## ATG21 – Autophagy-related protein 21, Saccharomyces cerevisiae

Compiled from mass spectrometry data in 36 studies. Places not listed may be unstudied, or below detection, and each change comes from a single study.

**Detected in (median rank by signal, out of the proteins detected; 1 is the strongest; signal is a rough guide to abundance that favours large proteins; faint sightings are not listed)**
cultured cells — no. 2200 of 3900 (29 studies, middle half 1900 to 2400)

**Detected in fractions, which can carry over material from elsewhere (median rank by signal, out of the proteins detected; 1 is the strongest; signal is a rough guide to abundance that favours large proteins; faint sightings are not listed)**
cultured cells, 6,000 g pellet — no. 1100 of 4000 (1 study)

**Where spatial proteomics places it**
endosome — yeast cells

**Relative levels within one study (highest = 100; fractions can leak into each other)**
fractions of cultured cells: 6,000 g pellet 100, 3,000 g pellet 45, 1,000 g pellet 17, 12,000 g pellet 17, down to 24,000 g pellet 4

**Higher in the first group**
tunicamycin (4 h) vs untreated [wild-type Saccharomyces cerevisiae cells grown in SCD medium]: 1.8-fold (n=4)
tunicamycin (4 h) vs untreated, in rpn4 deletion cells [wild-type Saccharomyces cerevisiae cells grown in SCD medium]: 1.6-fold (n=4)
ups1Δ vs wild type [Saccharomyces cerevisiae cells grown in synthetic complete glucose medium]: 1.7-fold (n=4)
42 °C for 60 min vs 25 °C, Hsf1-depleted Msn2/4-deleted cells [Saccharomyces cerevisiae cells]: quantified only in Mutant pellet 42C (n=3)
37 °C for 60 min vs 25 °C, Hsf1-depleted Msn2/4-deleted cells [Saccharomyces cerevisiae cells]: quantified only in Mutant pellet 37C (n=3)
ethanol vs glucose as carbon source, wild type [Saccharomyces cerevisiae cells]: 1.8-fold (n=4)

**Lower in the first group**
2 h recovery vs YPE growth, wild type [Saccharomyces cerevisiae cells]: 1.5-fold (n=3)

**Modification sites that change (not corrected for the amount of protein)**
S405 phosphorylation (Q02887): rapamycin for 1 h vs untreated, in npr1 deletion cells [Saccharomyces cerevisiae cells grown in synthetic dextrose complete medium]: 4.9-fold higher (n=3)
S63 phosphorylation (Q02887): rapamycin for 1 h vs untreated, in npr1 deletion cells [Saccharomyces cerevisiae cells grown in synthetic dextrose complete medium]: 14-fold higher (n=3)
S63 phosphorylation (Q02887): nitrogen starvation vs exponential growth, wild type [Saccharomyces cerevisiae wild-type cells grown in synthetic dextrose complete medium]: 10-fold higher (n=6)
S63 phosphorylation (Q02887): starvation vs exponential growth [Saccharomyces cerevisiae BY4741 cells]: 5.7-fold higher (n=2)
T213 phosphorylation (Q02887): 8 days of starvation vs exponential growth, both untreated [Saccharomyces cerevisiae cells grown in SD medium]: quantified only in day 8 untreated (n=3)
T213 phosphorylation (Q02887): nitrogen starvation vs exponential growth, wild type [Saccharomyces cerevisiae wild-type cells grown in synthetic dextrose complete medium]: 2.2-fold higher (n=6)